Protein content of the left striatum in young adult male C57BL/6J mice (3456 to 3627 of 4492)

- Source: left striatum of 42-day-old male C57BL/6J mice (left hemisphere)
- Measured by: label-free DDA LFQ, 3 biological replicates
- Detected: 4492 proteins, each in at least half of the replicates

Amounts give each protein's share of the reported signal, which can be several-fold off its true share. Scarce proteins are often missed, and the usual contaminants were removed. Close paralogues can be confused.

{"gene_name": "Csnk1d", "description": "Casein kinase I isoform delta", "share (ppm)": 9.2}
{"gene_name": "Actl6a", "description": "Actin-like protein 6A", "share (ppm)": 9.2}
{"gene_name": "Osbpl6", "description": "Oxysterol-binding protein-related protein 6", "share (ppm)": 9.2}
{"gene_name": "Lsm3", "description": "U6 snRNA-associated Sm-like protein LSm3", "share (ppm)": 9.2}
{"gene_name": "Ankmy2", "description": "Ankyrin repeat and MYND domain-containing protein 2", "share (ppm)": 9.2}
{"gene_name": "Cers1", "description": "Ceramide synthase 1", "share (ppm)": 9.2}
{"gene_name": "Ptprg", "description": "Receptor-type tyrosine-protein phosphatase gamma", "share (ppm)": 9.1}
{"gene_name": "Lmbrd2", "description": "G-protein coupled receptor-associated protein LMBRD2", "share (ppm)": 9.1}
{"gene_name": "Enpp2", "description": "Autotaxin", "share (ppm)": 9.1}
{"gene_name": "Mmab", "description": "Corrinoid adenosyltransferase MMAB", "share (ppm)": 9.1}
{"gene_name": "Spryd4", "description": "SPRY domain-containing protein 4", "share (ppm)": 9.1}
{"gene_name": "Mettl26", "description": "Methyltransferase-like 26", "share (ppm)": 9.1}
{"gene_name": "Usp8", "description": "Ubiquitin carboxyl-terminal hydrolase 8", "share (ppm)": 9.1}
{"gene_name": "Ralb", "description": "Ras-related protein Ral-B", "share (ppm)": 9.1}
{"gene_name": "Uchl5", "description": "Ubiquitin carboxyl-terminal hydrolase isozyme L5", "share (ppm)": 9.1}
{"gene_name": "Mtap", "description": "S-methyl-5'-thioadenosine phosphorylase", "share (ppm)": 9.1}
{"gene_name": "Mrpl45", "description": "Large ribosomal subunit protein mL45", "share (ppm)": 9.1}
{"gene_name": "Plekhb1", "description": "Pleckstrin homology domain-containing family B member 1", "share (ppm)": 9.1}
{"gene_name": "Elp3", "description": "Elongator complex protein 3", "share (ppm)": 9.1}
{"gene_name": "Tenm2", "description": "Teneurin-2", "share (ppm)": 9.1}
{"gene_name": "Fam219a", "description": "2310028H24Rik protein", "share (ppm)": 9}
{"gene_name": "Rab31", "description": "Ras-related protein Rab-31", "share (ppm)": 9}
{"gene_name": "Clic1", "description": "Chloride intracellular channel protein 1", "share (ppm)": 9}
{"gene_name": "Rapgef1", "description": "Guanine nucleotide exchange factor", "share (ppm)": 9}
{"gene_name": "Rp2", "description": "Protein XRP2", "share (ppm)": 9}
{"gene_name": "Csnk1a1", "description": "Casein kinase I isoform alpha", "share (ppm)": 9}
{"gene_name": "Nup210", "description": "Nuclear pore membrane glycoprotein 210", "share (ppm)": 9}
{"gene_name": "Psen1", "description": "Presenilin-1", "share (ppm)": 9}
{"gene_name": "Gramd1b", "description": "Protein Aster-B", "share (ppm)": 9}
{"gene_name": "Cnnm1", "description": "Metal transporter CNNM1", "share (ppm)": 9}
{"gene_name": "Dhrs7b", "description": "Dehydrogenase/reductase SDR family member 7B", "share (ppm)": 9}
{"gene_name": "Dis3l2", "description": "DIS3-like exonuclease 2", "share (ppm)": 9}
{"gene_name": "Pcbd1", "description": "Pterin-4-alpha-carbinolamine dehydratase", "share (ppm)": 9}
{"gene_name": "Scrg1", "description": "Scrapie-responsive protein 1", "share (ppm)": 9}
{"gene_name": "GOLGA7B", "description": "Golgin subfamily A member 7B", "share (ppm)": 9}
{"gene_name": "Wipf2", "description": "WAS/WASL-interacting protein family member 2", "share (ppm)": 8.9}
{"gene_name": "Tnpo1", "description": "Transportin-1", "share (ppm)": 8.9}
{"gene_name": "Foxp1", "description": "Forkhead box protein P1", "share (ppm)": 8.9}
{"gene_name": "Cbl", "description": "E3 ubiquitin-protein ligase CBL", "share (ppm)": 8.9}
{"gene_name": "Npc2", "description": "NPC intracellular cholesterol transporter 2", "share (ppm)": 8.9}
{"gene_name": "Zyg11b", "description": "Protein zyg-11 homolog B", "share (ppm)": 8.9}
{"gene_name": "Dtymk", "description": "Thymidylate kinase", "share (ppm)": 8.9}
{"gene_name": "Pacsin3", "description": "Protein kinase C and casein kinase II substrate protein 3", "share (ppm)": 8.9}
{"gene_name": "Ogfrl1", "description": "Opioid growth factor receptor-like protein 1", "share (ppm)": 8.9}
{"gene_name": "Gm2a", "description": "Ganglioside GM2 activator", "share (ppm)": 8.9}
{"gene_name": "Tmed4", "description": "Transmembrane emp24 domain-containing protein 4", "share (ppm)": 8.9}
{"gene_name": "Esyt1", "description": "Extended synaptotagmin-1", "share (ppm)": 8.8}
{"gene_name": "Ccs", "description": "Copper chaperone for superoxide dismutase", "share (ppm)": 8.8}
{"gene_name": "Pelp1", "description": "Proline-, glutamic acid- and leucine-rich protein 1", "share (ppm)": 8.8}
{"gene_name": "Slc25a42", "description": "Mitochondrial coenzyme A transporter SLC25A42", "share (ppm)": 8.8}
{"gene_name": "Ltn1", "description": "E3 ubiquitin-protein ligase listerin", "share (ppm)": 8.8}
{"gene_name": "Macrod1", "description": "ADP-ribose glycohydrolase MACROD1", "share (ppm)": 8.8}
{"gene_name": "Shank1", "description": "SH3 and multiple ankyrin repeat domains protein 1", "share (ppm)": 8.7}
{"gene_name": "Gba2", "description": "Non-lysosomal glucosylceramidase", "share (ppm)": 8.7}
{"gene_name": "Coq5", "description": "2-methoxy-6-polyprenyl-1,4-benzoquinol methylase, mitochondrial", "share (ppm)": 8.7}
{"gene_name": "Sphk2", "description": "Sphingosine kinase 2", "share (ppm)": 8.7}
{"gene_name": "Coa6", "description": "Cytochrome c oxidase assembly factor 6 homolog", "share (ppm)": 8.7}
{"gene_name": "Ncstn", "description": "Nicastrin", "share (ppm)": 8.7}
{"gene_name": "Pls1", "description": "Plastin-1", "share (ppm)": 8.7}
{"gene_name": "Nav1", "description": "Neuron navigator 1", "share (ppm)": 8.7}
{"gene_name": "Ubr3", "description": "E3 ubiquitin-protein ligase UBR3", "share (ppm)": 8.7}
{"gene_name": "Sowaha", "description": "Ankyrin repeat domain-containing protein SOWAHA", "share (ppm)": 8.7}
{"gene_name": "Rab33b", "description": "Ras-related protein Rab-33B", "share (ppm)": 8.7}
{"gene_name": "Zzef1", "description": "Zinc finger ZZ-type and EF-hand domain-containing protein 1", "share (ppm)": 8.7}
{"gene_name": "Tpbg", "description": "Trophoblast glycoprotein", "share (ppm)": 8.7}
{"gene_name": "Cacng2", "description": "Voltage-dependent calcium channel gamma-2 subunit", "share (ppm)": 8.7}
{"gene_name": "Kcnj10", "description": "ATP-sensitive inward rectifier potassium channel 10", "share (ppm)": 8.6}
{"gene_name": "Cfdp1", "description": "Craniofacial development protein 1", "share (ppm)": 8.6}
{"gene_name": "Fuom", "description": "Fucose mutarotase", "share (ppm)": 8.6}
{"gene_name": "Ndufaf3", "description": "NADH dehydrogenase [ubiquinone] 1 alpha subcomplex assembly factor 3", "share (ppm)": 8.6}
{"gene_name": "Plgrkt", "description": "Plasminogen receptor (KT)", "share (ppm)": 8.6}
{"gene_name": "Cad", "description": "Multifunctional protein CAD", "share (ppm)": 8.6}
{"gene_name": "Sarm1", "description": "NAD(+) hydrolase SARM1", "share (ppm)": 8.6}
{"gene_name": "Gprc5b", "description": "G-protein coupled receptor family C group 5 member B", "share (ppm)": 8.6}
{"gene_name": "Chga", "description": "Chromogranin-A", "share (ppm)": 8.6}
{"gene_name": "Tex2", "description": "Testis-expressed protein 2", "share (ppm)": 8.6}
{"gene_name": "Commd8", "description": "COMM domain-containing protein 8", "share (ppm)": 8.6}
{"gene_name": "Carm1", "description": "Histone-arginine methyltransferase CARM1", "share (ppm)": 8.5}
{"gene_name": "Scrib", "description": "Protein scribble homolog", "share (ppm)": 8.5}
{"gene_name": "Ciao1", "description": "Probable cytosolic iron-sulfur protein assembly protein CIAO1", "share (ppm)": 8.5}
{"gene_name": "Higd2a", "description": "HIG1 domain family member 2A", "share (ppm)": 8.5}
{"gene_name": "Stt3a", "description": "Dolichyl-diphosphooligosaccharide--protein glycosyltransferase subunit STT3A", "share (ppm)": 8.5}
{"gene_name": "Faf1", "description": "FAS-associated factor 1", "share (ppm)": 8.5}
{"gene_name": "Washc1", "description": "WASH complex subunit 1", "share (ppm)": 8.5}
{"gene_name": "Fbll1", "description": "RNA 2'-O-methyltransferase FBLL1", "share (ppm)": 8.5}
{"gene_name": "Dglucy", "description": "D-glutamate cyclase, mitochondrial", "share (ppm)": 8.5}
{"gene_name": "Ttc9", "description": "Tetratricopeptide repeat protein 9A", "share (ppm)": 8.4}
{"gene_name": "Acot2", "description": "Acyl-coenzyme A thioesterase 2, mitochondrial", "share (ppm)": 8.4}
{"gene_name": "Ccdc124", "description": "Coiled-coil domain-containing protein 124", "share (ppm)": 8.4}
{"gene_name": "Msrb2", "description": "Methionine-R-sulfoxide reductase B2, mitochondrial", "share (ppm)": 8.4}
{"gene_name": "Amigo1", "description": "Amphoterin-induced protein 1", "share (ppm)": 8.4}
{"gene_name": "Fbxo21", "description": "F-box only protein 21", "share (ppm)": 8.4}
{"gene_name": "Kidins220", "description": "Kinase D-interacting substrate 220", "share (ppm)": 8.4}
{"gene_name": "Adpgk", "description": "ADP-dependent glucokinase", "share (ppm)": 8.4}
{"gene_name": "Zc3h15", "description": "Zinc finger CCCH domain-containing protein 15", "share (ppm)": 8.4}
{"gene_name": "Arhgap33", "description": "Rho GTPase-activating protein 33", "share (ppm)": 8.4}
{"gene_name": "Pla2g12a", "description": "Group XIIA secretory phospholipase A2", "share (ppm)": 8.3}
{"gene_name": "Chmp1b2/Chmp1b1", "description": "Charged multivesicular body protein 1B2", "share (ppm)": 8.3}
{"gene_name": "Eif2b4", "description": "Translation initiation factor eIF2B subunit delta", "share (ppm)": 8.3}
{"gene_name": "Mrps23", "description": "Small ribosomal subunit protein mS23", "share (ppm)": 8.3}
{"gene_name": "Mms19", "description": "MMS19 nucleotide excision repair protein homolog", "share (ppm)": 8.3}
{"gene_name": "Rap2c", "description": "Ras-related protein Rap-2c", "share (ppm)": 8.3}
{"gene_name": "Ankrd13a", "description": "Ankyrin repeat domain-containing protein 13A", "share (ppm)": 8.3}
{"gene_name": "Gmds", "description": "GDP-mannose 4,6 dehydratase", "share (ppm)": 8.3}
{"gene_name": "Mrps7", "description": "Small ribosomal subunit protein uS7m", "share (ppm)": 8.3}
{"gene_name": "Lrrtm3", "description": "Leucine-rich repeat transmembrane neuronal protein 3", "share (ppm)": 8.3}
{"gene_name": "Gba1", "description": "Lysosomal acid glucosylceramidase", "share (ppm)": 8.3}
{"gene_name": "Coa3", "description": "Cytochrome c oxidase assembly factor 3 homolog, mitochondrial", "share (ppm)": 8.3}
{"gene_name": "Osbpl10", "description": "Oxysterol-binding protein-related protein 10", "share (ppm)": 8.3}
{"gene_name": "Ubxn7", "description": "UBX domain-containing protein 7", "share (ppm)": 8.3}
{"gene_name": "Cxadr", "description": "Coxsackievirus and adenovirus receptor homolog", "share (ppm)": 8.3}
{"gene_name": "Epg5", "description": "Ectopic P granules protein 5 homolog", "share (ppm)": 8.2}
{"gene_name": "Mrpl3", "description": "Large ribosomal subunit protein uL3m", "share (ppm)": 8.2}
{"gene_name": "Clvs2", "description": "Clavesin-2", "share (ppm)": 8.2}
{"gene_name": "Dmac2l", "description": "ATP synthase subunit s, mitochondrial", "share (ppm)": 8.2}
{"gene_name": "Sema4d", "description": "Semaphorin-4D", "share (ppm)": 8.2}
{"gene_name": "Hdac5", "description": "Histone deacetylase 5", "share (ppm)": 8.2}
{"gene_name": "Nup107", "description": "Nuclear pore complex protein Nup107", "share (ppm)": 8.2}
{"gene_name": "Gpc4", "description": "Glypican-4", "share (ppm)": 8.2}
{"gene_name": "Mrpl46", "description": "Large ribosomal subunit protein mL46", "share (ppm)": 8.2}
{"gene_name": "Habp4", "description": "Intracellular hyaluronan-binding protein 4", "share (ppm)": 8.2}
{"gene_name": "Edc3", "description": "Enhancer of mRNA-decapping protein 3", "share (ppm)": 8.2}
{"gene_name": "Commd2", "description": "COMM domain-containing protein 2", "share (ppm)": 8.2}
{"gene_name": "Smarcd1", "description": "SWI/SNF-related matrix-associated actin-dependent regulator of chromatin subfamily D member 1", "share (ppm)": 8.1}
{"gene_name": "Prrc1", "description": "Protein PRRC1", "share (ppm)": 8.1}
{"gene_name": "Ptgr3", "description": "Prostaglandin reductase-3", "share (ppm)": 8.1}
{"gene_name": "Mark4", "description": "MAP/microtubule affinity-regulating kinase 4", "share (ppm)": 8.1}
{"gene_name": "Yif1b", "description": "Protein YIF1B", "share (ppm)": 8.1}
{"gene_name": "Mindy1", "description": "Ubiquitin carboxyl-terminal hydrolase MINDY-1", "share (ppm)": 8.1}
{"gene_name": "Slc7a8", "description": "Large neutral amino acids transporter small subunit 2", "share (ppm)": 8.1}
{"gene_name": "Lysmd2", "description": "LysM and putative peptidoglycan-binding domain-containing protein 2", "share (ppm)": 8.1}
{"gene_name": "Washc5", "description": "WASH complex subunit 5", "share (ppm)": 8.1}
{"gene_name": "Cd38", "description": "ADP-ribosyl cyclase/cyclic ADP-ribose hydrolase 1", "share (ppm)": 8.1}
{"gene_name": "Sec61a1", "description": "Protein transport protein Sec61 subunit alpha isoform 1", "share (ppm)": 8.1}
{"gene_name": "Aatk", "description": "Serine/threonine-protein kinase LMTK1", "share (ppm)": 8.1}
{"gene_name": "Sorl1", "description": "Sortilin-related receptor", "share (ppm)": 8.1}
{"gene_name": "Mgrn1", "description": "E3 ubiquitin-protein ligase MGRN1", "share (ppm)": 8.1}
{"gene_name": "Usp39", "description": "Ubiquitin carboxyl-terminal hydrolase 39", "share (ppm)": 8}
{"gene_name": "Bcas2", "description": "Pre-mRNA-splicing factor SPF27", "share (ppm)": 8}
{"gene_name": "Coq7", "description": "NADPH-dependent 3-demethoxyubiquinone 3-hydroxylase, mitochondrial", "share (ppm)": 8}
{"gene_name": "Yes1", "description": "Tyrosine-protein kinase Yes", "share (ppm)": 8}
{"gene_name": "Celf4", "description": "CUGBP Elav-like family member 4", "share (ppm)": 8}
{"gene_name": "Selenoo", "description": "Protein adenylyltransferase SelO, mitochondrial", "share (ppm)": 8}
{"gene_name": "Gmpr2", "description": "GMP reductase 2", "share (ppm)": 8}
{"gene_name": "Ilk", "description": "Scaffold protein ILK", "share (ppm)": 8}
{"gene_name": "Rpp14", "description": "Ribonuclease P 14 subunit (Human)", "share (ppm)": 8}
{"gene_name": "Ddrgk1", "description": "DDRGK domain-containing protein 1", "share (ppm)": 7.9}
{"gene_name": "Htatsf1", "description": "17S U2 SnRNP complex component HTATSF1", "share (ppm)": 7.9}
{"gene_name": "Lama4", "description": "Laminin subunit alpha-4", "share (ppm)": 7.9}
{"gene_name": "Lactb2", "description": "Endoribonuclease LACTB2", "share (ppm)": 7.9}
{"gene_name": "Clptm1l", "description": "Lipid scramblase CLPTM1L", "share (ppm)": 7.9}
{"gene_name": "Agt", "description": "Angiotensinogen", "share (ppm)": 7.9}
{"gene_name": "Qrsl1", "description": "Glutamyl-tRNA(Gln) amidotransferase subunit A, mitochondrial", "share (ppm)": 7.9}
{"gene_name": "Nars2", "description": "Asparaginyl-tRNA synthetase", "share (ppm)": 7.9}
{"gene_name": "Neto1", "description": "Neuropilin and tolloid-like protein 1", "share (ppm)": 7.8}
{"gene_name": "Fubp3", "description": "Far upstream element (FUSE)-binding protein 3", "share (ppm)": 7.8}
{"gene_name": "Cox20", "description": "Cytochrome c oxidase assembly protein COX20, mitochondrial", "share (ppm)": 7.8}
{"gene_name": "Camlg", "description": "Guided entry of tail-anchored proteins factor CAMLG", "share (ppm)": 7.8}
{"gene_name": "Ca14", "description": "Carbonic anhydrase 14", "share (ppm)": 7.8}
{"gene_name": "Ube2g1", "description": "Ubiquitin-conjugating enzyme E2 G1", "share (ppm)": 7.8}
{"gene_name": "Nup205", "description": "Nucleoporin 205", "share (ppm)": 7.8}
{"gene_name": "1810009N02Rik", "description": "Uncharacterized protein", "share (ppm)": 7.8}
{"gene_name": "Ptprj", "description": "Receptor-type tyrosine-protein phosphatase eta", "share (ppm)": 7.8}
{"gene_name": "Ccdc92", "description": "Coiled-coil domain-containing protein 92", "share (ppm)": 7.8}
{"gene_name": "Atg9a", "description": "Autophagy-related protein 9A", "share (ppm)": 7.7}
{"gene_name": "Tomm5", "description": "Mitochondrial import receptor subunit TOM5 homolog", "share (ppm)": 7.7}
{"gene_name": "Isca2", "description": "Iron-sulfur cluster assembly 2 homolog, mitochondrial", "share (ppm)": 7.7}
{"gene_name": "Bag4", "description": "BAG family molecular chaperone regulator 4", "share (ppm)": 7.7}
{"gene_name": "Cd59a", "description": "CD59A glycoprotein", "share (ppm)": 7.7}
{"gene_name": "Mmgt1", "description": "ER membrane protein complex subunit 5", "share (ppm)": 7.6}
{"gene_name": "Ppp4c", "description": "Serine/threonine-protein phosphatase 4 catalytic subunit", "share (ppm)": 7.6}
{"gene_name": "Cdkn1b", "description": "Cyclin-dependent kinase inhibitor 1B", "share (ppm)": 7.6}